## padC – Phenolic acid decarboxylase PadC in Bacillus subtilis

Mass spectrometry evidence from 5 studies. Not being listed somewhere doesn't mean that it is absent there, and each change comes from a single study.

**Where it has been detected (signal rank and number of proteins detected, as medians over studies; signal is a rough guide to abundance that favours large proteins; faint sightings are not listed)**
- spores and germinating cells  no. 430 of 1500 (1 study)
- spores  no. 630 of 1500 (2 studies, 610 to 660)
- pellicle biofilm  no. 1700 of 2500 (1 study)

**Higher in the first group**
- Bacillus subtilis PY79 wild-type cells | 3% ethanol (60 min) vs untreated | 24-fold (n=3)
- Bacillus subtilis PY79 cells with clean deletion of rsbRA-rsbS and all other stressosome components | 3% ethanol (60 min) vs untreated, in stressosome deletion strain | 19-fold (n=3)
- Bacillus subtilis PY79 cells with stop codons in rsbRA and rsbS and deletion of other stressosome components | 3% ethanol (60 min) vs untreated, in rsbRA/rsbS stop-codon strain | 12-fold (n=3)
- pellicle biofilm of Bacillus subtilis NCIB 3610 | 20 h vs 8 h of biofilm growth | 2.6-fold (n=3)
- pellicle biofilm of Bacillus subtilis NCIB 3610 | 32 h vs 8 h of biofilm growth | 2.8-fold (n=3)